**C25A1.1 (FAM192A/Fyv6 N-terminal domain-containing protein) in Caenorhabditis elegans [O17594]**

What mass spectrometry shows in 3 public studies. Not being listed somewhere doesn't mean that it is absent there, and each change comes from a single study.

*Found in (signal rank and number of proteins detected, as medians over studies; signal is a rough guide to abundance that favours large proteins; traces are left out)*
- young adult  no. 2800 of 5400 (1 study)

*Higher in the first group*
- day 5 vs day 1 of adulthood, wild type [whole adult C. elegans worms]: 2.5x (n=4)

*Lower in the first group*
- adult day 12 vs adult day 2, both control RNAi [whole adult Caenorhabditis elegans worms fed E. coli HT115]: quantified only in control day 2 (n=5)
- cisplatin (300 ug/ml, 6 h) vs untreated, in sek-1 mutants [1-day-old adult Caenorhabditis elegans sek-1 mutant worms]: 1.4x (n=4)